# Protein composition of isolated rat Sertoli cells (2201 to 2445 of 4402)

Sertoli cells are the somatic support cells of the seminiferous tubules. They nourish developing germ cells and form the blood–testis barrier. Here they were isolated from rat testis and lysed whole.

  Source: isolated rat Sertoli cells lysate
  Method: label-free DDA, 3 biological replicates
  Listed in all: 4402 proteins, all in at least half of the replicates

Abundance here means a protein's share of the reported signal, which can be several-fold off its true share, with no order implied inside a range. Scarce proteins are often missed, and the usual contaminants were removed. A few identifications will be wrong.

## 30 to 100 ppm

| Gene | Accession | Protein name |
| --- | --- | --- |
| Aak1 | P0C1X8 | AP2-associated protein kinase 1 |
| Abcf3 | Q66H39 | ATP-binding cassette sub-family F member 3 |
| Acox3 | Q63448 | Peroxisomal acyl-coenzyme A oxidase 3 |
| Actg1 | P63259 | Actin, cytoplasmic 2 |
| Add3 | A0A0G2JW28 | Gamma-adducin |
| Adgrl2 | O88923 | Adhesion G protein-coupled receptor L2 |
| Akap3 | Q66HC6 | A kinase (PRKA) anchor protein 3 |
| Akt1 | P47196 | RAC-alpha serine/threonine-protein kinase |
| Alpl | A0A0G2K0X8 | Alkaline phosphatase |
| Anapc2 | B2RYJ1 | Anapc2 protein |
| Anapc4 | D3ZUB7 | Anaphase promoting complex subunit 4, isoform CRA_a |
| Ap2s1 | P62744 | AP-2 complex subunit sigma |
| Arl6 | B1WC73 | ADP-ribosylation factor-like 6 (Predicted), isoform CRA_a |
| Arsa | Q32KK2 | Arylsulfatase A |
| Asz1 | Q8VHF9 | Ankyrin repeat, SAM and basic leucine zipper domain containing 1 |
| Atp2b4 | Q64542 | Plasma membrane calcium-transporting ATPase 4 |
| Bag1 | B0K019 | BAG family molecular chaperone regulator 1 |
| Bcam | Q9ESS6 | Basal cell adhesion molecule |
| Bola1 | Q06C60 | BolA family member 1 |
| Braf | F1M9C3 | B-Raf proto-oncogene, serine/threonine kinase |
| Cars2 | B2GV57 | Cysteinyl-tRNA synthetase 2, mitochondrial |
| Cbr4 | Q7TS56 | 3-oxoacyl-[acyl-carrier-protein] reductase |
| Cbx3 | Q5RJK5 | Chromobox 3 |
| Cbx5 | B2RYU7 | Cbx5 protein |
| Cdc42bpb | A0A0G2KB58 | Serine/threonine-protein kinase MRCK beta |
| Cdc73 | F2Z3T0 | Parafibromin |
| Cdk5 | Q03114 | Cyclin-dependent kinase 5 |
| Cdk9 | Q641Z4 | Cyclin-dependent kinase 9 |
| Chordc1 | D4A4T9 | Cysteine and histidine-rich domain-containing protein 1 |
| Clpb | A0A0G2K3V9 | Caseinolytic peptidase B protein homolog |
| Cnot10 | Q5XIA4 | CCR4-NOT transcription complex subunit 10 |
| Cnot7 | B3DMA5 | CCR4-NOT transcription complex, subunit 7 |
| Coa3 | D3Z9I1 | Cytochrome C oxidase assembly factor 3 |
| Cog6 | Q68FP9 | Conserved oligomeric Golgi complex subunit 6 |
| Cog8 | B5DF86 | Component of oligomeric golgi complex 8 |
| Col6a2 | F1LNH3 | Collagen type VI alpha 2 chain |
| Creld2 | Q4G063 | Protein disulfide isomerase Creld2 |
| Csde1 | P18395 | Cold shock domain-containing protein E1 |
| Csnk2a1 | P19139 | Casein kinase II subunit alpha |
| Ctsc | P80067 | Dipeptidyl peptidase 1 |
| Ctsl | P07154 | Procathepsin L |
| Cyp4f17 | A0A0G2K3K4 | Cytochrome P450, family 4, subfamily f, polypeptide 17 |
| Dctn6 | D4ADD8 | Dynactin 6 (Predicted), isoform CRA_b |
| Ddx17 | A0A096MIX2 | DEAD (Asp-Glu-Ala-Asp) box polypeptide 17, isoform CRA_a |
| Dera | F1M1H0 | Deoxyribose-phosphate aldolase |
| Dmd | A0A0F7CRZ7 | Dystrophin Dp71ec |
| Dnah12 | A0A0G2K7D4 | Dynein heavy chain 12, axonemal |
| Dstn | Q7M0E3 | Destrin |
| Eefsec | B5DEJ5 | Eefsec protein |
| Eif3g | Q5RK09 | Eukaryotic translation initiation factor 3 subunit G |
| Eif4g3 | A0A0G2JY73 | Eukaryotic translation initiation factor 4 gamma, 3 |
| Elmo1 | A0A0G2K4S6 | Engulfment and cell motility 1 |
| Eln | A0A0G2JST5 | Elastin |
| Entpd2 | O35795 | Ectonucleoside triphosphate diphosphohydrolase 2 |
| Ep400 | A0A0G2JU09 | E1A-binding protein p400 |
| Epb41l2 | D3ZM69 | Erythrocyte membrane protein band 4.1-like 2 |
| Erh | B2RYQ5 | Enhancer of rudimentary homolog |
| Fam129a | NIBAN_RAT | Protein Niban |
| Fam91a1 | B2RYP3 | Fam91a1 protein |
| Fbll1 | D3ZVA5 | Fibrillarin-like 1 |
| Fkbp15 | D4AE06 | Peptidylprolyl isomerase |
| Fndc3a | D3ZEA0 | Fibronectin type III domain containing 3a (Predicted), isoform CRA_a |
| Gab1 | A0A0G2JZD5 | GRB2-associated-binding protein 1 |
| Galm | Q66HG4 | Galactose mutarotase |
| Gnai1 | P10824 | Guanine nucleotide-binding protein G(i) subunit alpha-1 |
| Gorasp1 | A0A0G2JWJ7 | Golgi reassembly-stacking protein 1 |
| Gpaa1 | Q6AYM8 | Glycosylphosphatidylinositol anchor attachment 1 |
| Gpx8 | D3ZPW7 | Glutathione peroxidase |
| Haus1 | Q9R0A8 | HAUS augmin-like complex subunit 1 |
| Hbs1l | A0A0G2K2P6 | HBS1-like protein |
| Hdgfl3 | Q923W4 | Hepatoma-derived growth factor-related protein 3 |
| Hk2 | P27881 | Hexokinase-2 |
| Hmbs | A0A0G2K1N3 | Porphobilinogen deaminase |
| Hnrnpa3 | Q6URK4 | Heterogeneous nuclear ribonucleoprotein A3 |
| Hnrnpr | Q566E4 | Heterogeneous nuclear ribonucleoprotein R |
| Ints3 | D3ZUT9 | Integrator complex subunit 3 |
| Iqcb1 | D4A6J0 | IQ calmodulin-binding motif containing 1 (Predicted), isoform CRA_a |
| Irf2bp2 | M0R9Z5 | Interferon regulatory factor 2-binding protein 2 |
| Irf2bpl | Q5EIC4 | Probable E3 ubiquitin-protein ligase IRF2BPL |
| Iws1 | A0A0G2JWE3 | Protein IWS1 homolog |
| Jund | P52909 | Transcription factor JunD |
| Kctd14 | F1M0C4 | Potassium channel tetramerization domain-containing 14 |
| Kdelr3 | A0A0G2K947 | ER lumen protein-retaining receptor |
| Kntc1 | D3ZVJ3 | Kinetochore associated 1 (Predicted) |
| Lnpk | A0JN29 | Limb and neural patterns |
| LOC100909464 | F1MAA3 | Serine/threonine-protein phosphatase 2A 56 kDa regulatory subunit delta isoform-like |
| Lsm12 | D4A8G0 | LSM12 homolog |
| Map3k21 | D4A454 | Uncharacterized protein |
| Mapk9 | A0A0G2JYS4 | Mitogen-activated protein kinase |
| Mcts1 | A0A0G2K724 | Malignant T-cell-amplified sequence |
| Mea1 | Q5FVH7 | Male-enhanced antigen 1 |
| Morf4l2 | Q6QI89 | Mortality factor 4-like protein 2 |
| Mpp6 | A0A0G2K4N7 | Membrane palmitoylated protein 6 |
| Mrgbp | G3V751 | MRG/MORF4L-binding protein |
| Mthfd2 | D4A1Y5 | Methylenetetrahydrofolate dehydrogenase (NADP+-dependent) 2, methenyltetrahydrofolate cyclohydrolase |
| Mtmr2 | D3ZA31 | Myotubularin related protein 2 (Predicted), isoform CRA_b |
| Mtmr9 | Q5XIN4 | Myotubularin related protein 9 |
| Mtr | G3V8A4 | 5-methyltetrahydrofolate-homocysteine methyltransferase, isoform CRA_b |
| Napg | A0A0G2K350 | NSF attachment protein gamma |
| Nck1 | B2RZ33 | Nck1 protein |
| Ndc1 | A0A140TAA8 | Nucleoporin NDC1 |
| Ndufaf7 | Q5XI79 | Protein arginine methyltransferase NDUFAF7, mitochondrial |
| Ndufs4 | Q5XIF3 | NADH dehydrogenase [ubiquinone] iron-sulfur protein 4, mitochondrial |
| Nelfcd | M0RAI9 | Negative elongation factor complex member C/D |
| Nol9 | G3V7B0 | Nucleolar protein 9 |
| Nrbp1 | Q3SWT7 | Nuclear receptor binding protein |
| Nt5c1a | D3ZVD3 | 5'-nucleotidase, cytosolic IA |
| Nudt21 | B4F764 | Cleavage and polyadenylation specific factor 5 |
| Nudt5 | A0A140TAD1 | ADP-sugar pyrophosphatase |
| Nup160 | D3ZBL6 | Nucleoporin 160 |
| Pacs2 | D3ZJG4 | Phosphofurin acidic cluster sorting protein 2 |
| Papolb | Q6AYH1 | Poly (A) polymerase beta (Testis specific) |
| Pbk | A1L1J7 | PDZ binding kinase |
| Pctp | P53809 | Phosphatidylcholine transfer protein |
| Pcyt2 | O88637 | Ethanolamine-phosphate cytidylyltransferase |
| Pea15 | Q5U318 | Astrocytic phosphoprotein PEA-15 |
| Pgap1 | Q765A7 | GPI inositol-deacylase |
| Phf8 | D4AD31 | PHD finger protein 8 |
| Pik3r4 | B5DFA2 | Pik3r4 protein |
| Pip5k1a | D3ZSI8 | Phosphatidylinositol 4-phosphate 5-kinase type-1 alpha |
| Plrg1 | Q9WUC8 | Pleiotropic regulator 1 |
| Pola1 | F1LRJ6 | DNA polymerase |
| Ppil3 | Q812D3 | Peptidyl-prolyl cis-trans isomerase-like 3 |
| Ppp2r5e | A0A0G2JTA1 | Protein phosphatase 2 regulatory subunit B', epsilon |
| Ppp4r2 | B2RZ73 | Ppp4r2 protein |
| Ppp4r3b | D3ZCR4 | Protein phosphatase 4, regulatory subunit 3B |
| Prmt1 | Q63009 | Protein arginine N-methyltransferase 1 |
| Prpf6 | A1A5S1 | Pre-mRNA-processing factor 6 |
| Psma8 | F1M6I7 | Proteasome subunit alpha type |
| Ptk2 | O35346 | Focal adhesion kinase 1 |
| Puf60 | A0A0H2UHZ6 | Poly(U)-binding-splicing factor PUF60 |
| PVR | Q5U334 | Poliovirus receptor |
| Rab11fip5 | A0A0G2K1W1 | RAB11 family-interacting protein 5 |
| Rab23 | D3ZRM5 | RAB23, member RAS oncogene family |
| Rab3a | P63012 | Ras-related protein Rab-3A |
| Rabggta | Q08602 | Geranylgeranyl transferase type-2 subunit alpha |
| Radil | D4A1Z8 | RCG42648, isoform CRA_a |
| Ralgapa1 | A0A140TAA3 | Ral GTPase-activating protein subunit alpha-1 |
| Ralgapb | A0A0G2K0K8 | Ral GTPase-activating protein subunit beta |
| Rassf4 | Q566C5 | Ras association domain-containing protein 4 |
| Rbbp7 | Q71UF4 | Histone-binding protein RBBP7 |
| Rbm15 | M0R3Z8 | RCG28930, isoform CRA_b |
| Rbx1 | Q498D8 | E3 ubiquitin-protein ligase RBX1 |
| Rcc2 | F1LVV4 | Regulator of chromosome condensation 2 |
| RGD1309079 | A0A0G2K1M5 | Similar to Ab2-095 |
| RGD1309995 | D4A7I6 | WASH complex subunit 4 |
| RGD1311345 | F7FM32 | Similar to CG9752-PA |
| Rogdi | Q4V7D2 | Protein rogdi homolog |
| Rpl7a | B0K021 | RCG45476, isoform CRA_d |
| Rsph9 | A0A0G2KAI9 | Radial spoke head 9 homolog |
| RT1-CE12 | Q6MG32 | RT1 class I, CE12 |
| S100a6 | B2GVB1 | Protein S100 |
| Sap130 | D3ZLP9 | Sin3A-associated protein 130 |
| Sdhc | Q641Z9 | Succinate dehydrogenase complex subunit C |
| Sec24c | A0A0G2JZF0 | SEC24 homolog C, COPII coat complex component |
| Sec62 | Q7TP42 | Translocation protein SEC62 |
| Slc35a1 | A0A0G2JZH4 | Solute carrier family 35 member A1 |
| Slc4a1ap | D3ZTF1 | Solute carrier family 4 member 1 adaptor protein |
| Slk | G3V7I8 | RCG57812, isoform CRA_b |
| Snrpd2 | B5DES0 | Small nuclear ribonucleoprotein Sm D2 |
| Spag7 | D3ZCG4 | Sperm-associated antigen 7 |
| Spg20 | E9PT90 | Spastic paraplegia 20 (Troyer syndrome) |
| Srp68 | B2RYI2 | Signal recognition particle subunit SRP68 |
| Srsf6 | G3V6S8 | Serine/arginine-rich splicing factor 6 |
| Ssh2 | F1M4Q5 | Slingshot homolog 2 (Drosophila) (Predicted) |
| Strada | F1M341 | STE20-related kinase adapter protein alpha |
| Strn4 | A0A0G2JX43 | Striatin 4 |
| Sumf2 | D3ZTR4 | Sulfatase modifying factor 2 |
| Sumo2 | F1M2K3 | Small ubiquitin-related modifier |
| Supt16h | D4A4J0 | SPT16 homolog, facilitates chromatin-remodeling subunit |
| Tapt1 | D4A533 | Transmembrane anterior posterior transformation 1 |
| Tbc1d23 | D4AAH9 | TBC1 domain family, member 23 |
| Tdrd6 | D3ZXQ5 | Tudor domain-containing 6 |
| Tfam | Q91ZW1 | Transcription factor A, mitochondrial |
| Thnsl1 | E9PTK4 | Threonine synthase-like 1 |
| Tmod1 | Q6IMZ5 | Tropomodulin 1 |
| Tmsb4x | P62329 | Thymosin beta-4 |
| Tmx2 | Q5XIK2 | Thioredoxin-related transmembrane protein 2 |
| Tpi1 | P48500 | Triosephosphate isomerase |
| Trim25 | Q6P7B3 | Tripartite motif-containing 25 |
| Tubb4a | B4F7C2 | Tubulin beta chain |
| U2af2 | F2Z3T9 | Similar to U2 (RNU2) small nuclear RNA auxiliary factor 2 isoform b |
| Ubap2 | A0A0G2JYD1 | Ubiquitin-associated protein 2 |
| Ubl7 | Q6AY24 | Bone marrow stromal cell-derived ubiquitin-like protein |
| Unc119 | Q62885 | Protein unc-119 homolog A |
| Urb1 | D4A7S4 | URB1 ribosome biogenesis 1 homolog (S. cerevisiae) |
| Usp28 | A0A0H2UI12 | Ubiquitin carboxyl-terminal hydrolase 28 |
| Vps26a | A0A0G2JXT0 | Vacuolar protein sorting-associated protein 26A |
| Vps29 | A0A0G2JTS3 | Vacuolar protein sorting-associated protein 29 |
| Vps45 | O08700 | Vacuolar protein sorting-associated protein 45 |
| Wdr11 | D3Z9L5 | WD repeat domain 11 |
| Wdr37 | D3ZQ02 | WD repeat domain 37 |
| Xpnpep3 | G3V9W4 | Probable Xaa-Pro aminopeptidase 3 |
| Ykt6 | Q5EGY4 | Synaptobrevin homolog YKT6 |
| Ylpm1 | A0A0G2JYQ3 | YLP motif-containing protein 1 |
| Zc3h18 | A0A140TAG3 | Zinc finger CCCH domain-containing protein 18 |
| Zfp318 | F1M0H0 | Zinc finger protein 318 |

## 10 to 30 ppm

| Symbol | Accession | Description |
| --- | --- | --- |
| Abr | A0A0G2JTR4 | Active breakpoint cluster region-related protein |
| Armc3 | M0R914 | Armadillo repeat-containing 3 |
| Bre | BRE_RAT | BRCA1-A complex subunit BRE |
| Cand2 | D4AAI5 | Cullin-associated NEDD8-dissociated protein 2 |
| Ccdc136 | D4AAR7 | Coiled-coil domain-containing 136 |
| Clns1a | Q6P9X1 | Chloride channel, nucleotide-sensitive, 1A |
| Cyb5a | P00173 | Cytochrome b5 |
| Dkc1 | P40615 | H/ACA ribonucleoprotein complex subunit DKC1 |
| Dlg1 | A0A0G2K1M2 | Disks large homolog 1 |
| Dync2h1 | Q9JJ79 | Cytoplasmic dynein 2 heavy chain 1 |
| Enoph1 | Q5PPH0 | Enolase-phosphatase E1 |
| Ero1a | Q8R4A1 | ERO1-like protein alpha |
| Fndc3b | D4A0W7 | Fibronectin type III domain-containing 3B |
| Gaa | Q6P7A9 | Lysosomal alpha-glucosidase |
| Gclc | P19468 | Glutamate--cysteine ligase catalytic subunit |
| Gpat2 | D3ZI76 | Glycerol-3-phosphate acyltransferase 2, mitochondrial |
| Gtf2h1 | A0A0G2JWQ0 | General transcription factor IIH subunit 1 |
| Gtpbp1 | D2XV59 | GTP-binding protein 1 |
| Guk1 | Q71RR7 | Guanylate kinase |
| Hmgb2 | P52925 | High mobility group protein B2 |
| Ift140 | F1LY69 | Intraflagellar transport 140 |
| Ipo8 | A0A0G2K6J6 | Uncharacterized protein |
| Kif21a | D3ZCG2 | Kinesin family member 21A |
| Klc4 | Q5PQM2 | Kinesin light chain 4 |
| Mapk14 | G3V617 | Mitogen-activated protein kinase |
| Msh2 | B1WBQ7 | DNA mismatch repair protein |
| Mtfr1l | Q5XII9 | Mitochondrial fission regulator 1-like |
| Nagk | P81799 | N-acetyl-D-glucosamine kinase |
| Ndufb5 | D4A565 | NADH dehydrogenase (Ubiquinone) 1 beta subcomplex, 5 (Predicted), isoform CRA_b |
| Nedd8 | A0A0G2K4G3 |  |
| Pml | F1M589 | Promyelocytic leukemia |
| Poldip2 | E9PT51 | DNA polymerase delta-interacting protein 2 |
| Reps1 | A0A0G2JZY3 | RALBP1-associated Eps domain-containing 1 |
| Rps28 | P62859 | Small ribosomal subunit protein eS28 |
| Rsph6a | Q4V8E8 | Radial spoke head 6 homolog A |
| Sf3a2 | Q6AXT8 | Splicing factor 3A subunit 2 |
| Slc27a4 | G3V7V3 | Solute carrier family 27 (Fatty acid transporter), member 4 |
| Snap29 | Q9JI56 | SNAP-29 protein |
| Snrnp40 | D4A944 | Small nuclear ribonucleoprotein U5 subunit 40 |
| Spg7 | Q7TT47 | Mitochondrial inner membrane m-AAA protease component paraplegin |
| Stmn2 | P21818 | Stathmin-2 |
| Supv3l1 | A0A0G2K9R3 | ATP-dependent RNA helicase SUPV3L1, mitochondrial |
| Tbc1d4 | D3Z881 | TBC1 domain family, member 4 |
| Tekt1 | Q99JD2 | Tektin-1 |
| Traf3ip1 | A0A0G2JWM5 | TRAF3-interacting protein 1 |
| Trpm4 | A0A0H2UHX0 | Transient receptor potential cation channel subfamily M member 4 |
| Usp39 | B2GV41 | Ubiquitin specific protease 39 (Predicted), isoform CRA_b |
| Wdr47 | G3V9M3 | WD repeat domain 47 |